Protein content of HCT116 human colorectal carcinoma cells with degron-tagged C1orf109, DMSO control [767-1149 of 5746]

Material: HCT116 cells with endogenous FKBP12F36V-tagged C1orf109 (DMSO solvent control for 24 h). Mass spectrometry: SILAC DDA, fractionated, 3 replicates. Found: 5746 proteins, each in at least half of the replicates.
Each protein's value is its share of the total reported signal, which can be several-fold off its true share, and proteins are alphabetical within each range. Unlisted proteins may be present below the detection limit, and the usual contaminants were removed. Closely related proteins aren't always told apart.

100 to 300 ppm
- ABHD11
- ACADM
- ACO1
- ACOT9
- ACSL3
- ACTR3
- ADH5
- ADK
- AHSA1
- AIMP1
- AK1
- AK3
- AK4
- AKR1A1
- AKR7A2
- ALDH3A2
- ANXA4
- API5
- ASPH
- ATP2B1
- ATP5F1C
- ATP5F1D
- ATP5ME
- ATP5MG
- ATP5MK
- ATP5PB
- ATP5PF
- ATP6V1C1
- ATP6V1E1
- BAG6
- BAIAP2
- BCCIP
- BCL2L2-PABPN1
- BLMH
- BOLA2
- BOP1
- BRIX1
- BUB3
- BZW2
- CA2
- CAB39
- CALD1
- CAMK2D
- CAPN1
- CAPN2
- CAPNS1
- CAT
- CCDC86
- CD59
- CD9
- CDC5L
- CDCP1
- CDK1
- CDV3
- CHMP4A
- CKAP5
- CKMT1A
- CLIC4
- CLINT1
- CLPX
- CNDP2
- CNN2
- CNN3
- COPB2
- COPS2
- COPS4
- CORO1B
- COX5B
- CPSF6
- CPT1A
- CRYZ
- CSDE1
- CTBP2
- CTSD
- CUL4B
- CYC1
- CYRIB
- DDOST
- DDX19A
- DDX23
- DDX24
- DDX42
- DDX47
- DDX54
- DDX6
- DEK
- DFFA
- DIAPH1
- DIS3
- DKC1
- DNAJB11
- DNAJC7
- DNAJC8
- DNM1L
- DNM2
- DPP3
- DPYSL5
- DSTN
- ECH1
- EEF1A2
- EEF1E1
- EHD1
- EHD4
- EIF3D
- EIF3G
- EIF3H
- EIF3I
- EIF4E
- ELOB
- EPB41L2
- EPS8L2
- ERP44
- ESYT1
- ESYT2
- ETHE1
- EVPL
- EXOSC10
- F11R
- FAF2
- FAM120A
- FAM162A
- FAM98B
- FAU
- FBXO2
- FDPS
- FEN1
- FKBP1A
- FXR1
- GAA
- GATD3
- GFPT1
- GLOD4
- GLS
- GNG12
- GNL3
- GORASP2
- GRB2
- GRSF1
- GSPT1
- GSS
- GSTK1
- GTF2F2
- HCFC1
- HDAC1
- HDGFL2
- HDHD5
- HIBCH
- HLA-A
- HNRNPDL
- HNRNPUL1
- HNRNPUL2
- HPRT1
- HSD17B12
- HUWE1
- IDE
- IDH2
- IPO7
- ISG15
- ITGA2
- ITGA6
- KRI1
- KRR1
- LAMP1
- LGALS3BP
- LIN7C
- LLGL2
- LRPAP1
- LUC7L3
- LYPLA2
- MAOB
- MAP2K2
- MCM4
- MCM5
- MCM6
- MCM7
- ME1
- ME2
- METAP1
- METAP2
- MISP
- MRPL11
- MRPS22
- MRPS23
- MRPS27
- MRPS31
- MRPS35
- MRPS7
- MRTO4
- NAP1L1
- NAP1L4
- NAT10
- NAXE
- NDUFA13
- NDUFA4
- NDUFA8
- NDUFAB1
- NDUFB10
- NDUFS2
- NDUFV1
- NIBAN2
- NIFK
- NIPSNAP1
- NOC2L
- NOC3L
- NOP16
- NUCB1
- NUP155
- NUP210
- NUP98
- OPA1
- OTUB1
- PACSIN2
- PAFAH1B3
- PAK2
- PDAP1
- PDCD5
- PDLIM1
- PDLIM7
- PDS5A
- PFDN2
- PFKM
- PGM3
- PITPNB
- PITRM1
- PKP3
- PLS1
- PMPCA
- PMPCB
- PNP
- PNPT1
- POLDIP3
- PPAT
- PPID
- PPP1R12A
- PPP1R9B
- PPP3CA
- PREP
- PRKAR2B
- PRMT1
- PRMT5
- PRPF19
- PRPF6
- PSIP1
- PSMB2
- PSMB3
- PSMB4
- PSMB5
- PSMB6
- PSMB7
- PSMD5
- PSMD8
- PSME2
- PSME3
- PSPC1
- PTCD3
- PTGES2
- PTGES3
- PTMS
- PTPN1
- PUM3
- RAB14
- RAB2A
- RAB5C
- RAB6A
- RAC1
- RAP1B/RAP1BL
- RBM12
- RBM12B
- RBM26
- RBM28
- RBM39
- RBM4
- RBM8A
- RCC2
- REEP5
- REEP6
- RNH1
- RNPEP
- RPL21
- RPL30
- RPL34
- RPL35A
- RPL36AL
- RPLP1
- RPN2
- RPS26/RPS26P11
- RPS27
- RRP1
- RRP1B
- RRP9
- RRS1
- S100A13
- SAP18
- SARS1
- SART1
- SART3
- SCFD1
- SDHB
- SEC22B
- SEC23IP
- SEC31A
- SEC61B
- SERPINB1
- SERPINH1
- SF1
- SF3A2
- SGTA
- SH3BGRL3
- SLC25A22
- SLC25A24
- SLC25A6
- SLC38A2
- SLC7A5
- SMARCC2
- SNCG
- SNRPB2
- SNRPE
- SNRPF
- SNW1
- SNX3
- SPTLC1
- SRP68
- SRP9
- SRRM1
- SRSF11
- SRSF9
- SSR4
- STAT1
- STAU1
- STRAP
- SUCLG1
- SUCLG2
- SUMO1
- SUN1
- TACSTD2
- TAGLN2
- TARDBP
- TBL3
- TCEA1
- TCERG1
- TFAM
- THOP1
- TMA7/TMA7B
- TMED9
- TMOD3
- TNKS1BP1
- TOMM40
- TOR1AIP1
- TP53BP1
- TPM2
- TRA2B
- TRMT10C
- TSN
- TTLL12
- TUBB4A
- TWF2
- TXNDC12
- U2AF1
- UBA6
- UBAP2L
- UBE2K
- UBE2L3/UBE2L5
- UBE2M
- UBE2O
- UBR4
- UFD1
- UGP2
- UNC45A
- UQCRB
- USP14
- USP7
- UTP14A
- VAPB
- VDAC3
- VPS4B
- VTA1
- WDR36
- XRN2
- YBX3
- YLPM1
- ZFR
- ZMPSTE24
- ZYX